Title: Uncharacterized protein (A0A0D3D0B2), Brassica oleracea

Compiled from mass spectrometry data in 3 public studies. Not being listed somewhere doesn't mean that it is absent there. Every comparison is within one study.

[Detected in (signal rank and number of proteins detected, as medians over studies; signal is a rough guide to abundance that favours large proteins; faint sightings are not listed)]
leaf: #760 of 5200 (1 study)

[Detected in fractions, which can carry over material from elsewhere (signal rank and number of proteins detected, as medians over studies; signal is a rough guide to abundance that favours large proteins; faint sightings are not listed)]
apoplast, extracellular vesicles: #22 of 890 (1 study)
oral secretion, regurgitant (Pieris brassicae with Brassica oleracea): #62 of 480 (1 study)